# Macaca fascicularis DNAJC3, DnaJ heat shock protein family (Hsp40) member C3

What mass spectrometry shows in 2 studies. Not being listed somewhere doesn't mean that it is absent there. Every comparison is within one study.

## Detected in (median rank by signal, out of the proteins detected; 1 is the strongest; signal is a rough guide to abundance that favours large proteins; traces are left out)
* liver | no. 1100 of 4300 (1 study)
* spinal cord | no. 2700 of 5200 (1 study)
* cerebral cortex | no. 2800 of 5300 (1 study)